# Saccharomyces cerevisiae Adenine deaminase (AAH1)

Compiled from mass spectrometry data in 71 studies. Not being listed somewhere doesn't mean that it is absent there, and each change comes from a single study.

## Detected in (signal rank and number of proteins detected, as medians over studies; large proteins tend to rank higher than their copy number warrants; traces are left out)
  cultured cells — no. 770 of 3200 (65 studies, middle half 620 to 1100)

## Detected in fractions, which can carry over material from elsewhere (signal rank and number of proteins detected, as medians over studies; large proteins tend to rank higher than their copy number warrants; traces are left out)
  cultured cells, nucleus — no. 300 of 3300 (1 study)
  cultured cells, soluble fraction — no. 350 of 2700 (2 studies, 270 to 430)
  cultured cells, ribosomes — no. 340 of 1900 (1 study)
  cultured cells, cytosol — no. 530 of 2600 (1 study)
  cultured cells, insoluble fraction — no. 840 of 2800 (1 study)

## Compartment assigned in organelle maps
  cytosol — yeast cells

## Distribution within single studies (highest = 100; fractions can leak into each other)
  fractions of cultured cells: whole 100, crude membranes 17, carbonate-washed membranes 17, ER membranes, Rtn1 immunoisolation 10
  fractions of cultured cells: cytosol 100, 3,000 g pellet 26, 1,000 g pellet 21, 12,000 g pellet 20, down to 78,000 g pellet 4

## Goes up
  nitrogen limitation (C/N 30) vs carbon limitation — Saccharomyces cerevisiae chemostat cultures at dilution rate 0.2 per hour — 2.7x (n=2)
  nitrogen limitation (C/N 50) vs carbon limitation — Saccharomyces cerevisiae chemostat cultures at dilution rate 0.2 per hour — 2.9x (n=2)
  nitrogen limitation (C/N 115) vs carbon limitation — Saccharomyces cerevisiae chemostat cultures at dilution rate 0.2 per hour — 2.6x (n=2)
  two-compartment scale-down system with glucose gradients vs single well-mixed chemostat — glucose-limited chemostat cultures of Saccharomyces cerevisiae CEN.PK113-7D — 2x (n=18)
  Zeocin vs untreated, in wild-type cells — chromatin fraction of alpha-factor G1-arrested Saccharomyces cerevisiae cells — 1.6x (n=3)
  42 °C for 60 min vs 25 °C, Hsf1-depleted Msn2/4-deleted cells — Saccharomyces cerevisiae cells — 2.7x (n=3)
  Hsf1 depletion with Msn2/Msn4 deletion vs wild type, at 37 °C for 60 min — Saccharomyces cerevisiae cells — 1.9x (n=3)
  30 min recovery vs YPE growth, wild type — Saccharomyces cerevisiae cells — 18x (n=3)
  2 h recovery vs YPE growth, wild type — Saccharomyces cerevisiae cells — 27x (n=3)
  tif51A-3 eIF5A mutant vs wild-type, both at 25°C — Saccharomyces cerevisiae BY4741 cells grown in YPD — 1.5x (n=3)
  pho81 deletion vs wild type, both under phosphate starvation — Saccharomyces cerevisiae W303-derived yeast cells — 1.7x (n=3)
  atg13 pho81 double deletion vs wild type, both under phosphate starvation — Saccharomyces cerevisiae W303-derived yeast cells — 1.7x (n=3)
  desiccated and rehydrated soluble fraction vs total lysate — clarified lysate of Saccharomyces cerevisiae BY4742 cells from log-phase culture — 2x (n=3)
  antimycin A vs no antimycin A, 20 h glucose starvation — haploid Saccharomyces cerevisiae cells grown in SCD medium — 4.8x (n=4)

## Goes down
  tunicamycin (4 h) vs untreated — wild-type Saccharomyces cerevisiae cells grown in SCD medium — 3.1x (n=4)
  rpn4 deletion vs wild type, both untreated — wild-type Saccharomyces cerevisiae cells grown in SCD medium — 1.7x (n=4)
  tunicamycin (4 h) vs untreated, in rpn4 deletion cells — wild-type Saccharomyces cerevisiae cells grown in SCD medium — 2.3x (n=4)
  46 °C for 30 min vs 25 °C — soluble fraction of Saccharomyces cerevisiae cultures — 3x (n=3)
  NatB catalytic subunit (naa20) knockout vs wild type, both in synthetic complete medium at 30 °C — BY4741 yeast cells — 2.1x (n=4)
  replicatively aged vs young cells, both under caloric restriction — whole-cell extracts of Saccharomyces cerevisiae cells sorted by replicative age — 3.5x (n=3)
  ups1Δ vs wild type — Saccharomyces cerevisiae cells grown in synthetic complete glucose medium — 1.9x (n=4)
  0.45 mM H2O2 (15 min) vs untreated, monosome fraction — sucrose gradient fractions of formaldehyde-crosslinked cytoplasmic extracts from Saccharomyces cerevisiae BY4741 cells — 3.1x (n=4)
  10 mM 3-AT (15 min) vs untreated, monosome fraction — sucrose gradient fractions of formaldehyde-crosslinked cytoplasmic extracts from Saccharomyces cerevisiae BY4741 cells — 2.4x (n=4)
  41°C for 4 h vs 25°C, in wild-type — Saccharomyces cerevisiae BY4741 cells grown in YPD — 2.4x (n=3)
  2 h glycerol at 37°C vs glucose, wild type — Saccharomyces cerevisiae BY4741 cells — 3.9x (n=4)
  8 mM DTT (2 h) vs untreated — whole-cell homogenate of Saccharomyces cerevisiae (strain SSY122) cells grown in SCD medium — 1.8x (n=3)
  2 ug/ml tunicamycin (3 h) vs untreated — whole-cell homogenate of Saccharomyces cerevisiae (strain SSY122) cells grown in SCD medium — 2.3x (n=3)
  glucose starvation in SC medium for 20 h vs exponential growth in glucose medium — haploid Saccharomyces cerevisiae cells grown in SCD medium — 9.6x (n=4)

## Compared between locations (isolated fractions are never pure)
  Elo3-isolated ER membranes vs whole cell lysate — Saccharomyces cerevisiae cells expressing Elo3 bait grown in SCD complete medium — 3.8x lower (n=3)
  Rtn1-isolated ER membranes vs whole cell lysate — Saccharomyces cerevisiae cells expressing Rtn1 bait grown in SCD complete medium — 2.8x lower (n=3)

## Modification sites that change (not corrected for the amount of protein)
  S266 phosphorylation (P53909): rapamycin for 1 h vs untreated, in npr1 deletion cells — Saccharomyces cerevisiae cells grown in synthetic dextrose complete medium — 1.6x lower (n=3)